**exoF (Exopolysaccharide production protein exoF), Rhizobium favelukesii [W6RF10]**

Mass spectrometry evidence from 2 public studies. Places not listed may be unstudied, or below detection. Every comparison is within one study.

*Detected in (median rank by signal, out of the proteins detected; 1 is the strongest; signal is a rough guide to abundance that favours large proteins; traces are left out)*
- cultured cells	rank 1100 of 3300 (1 study)

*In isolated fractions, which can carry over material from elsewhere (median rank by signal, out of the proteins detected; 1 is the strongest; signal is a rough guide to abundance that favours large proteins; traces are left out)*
- cultured cells, cytosol	rank 200 of 1800 (1 study)
- cultured cells, culture medium	rank 280 of 1000 (1 study)
- cultured cells, membranes	rank 660 of 2800 (1 study)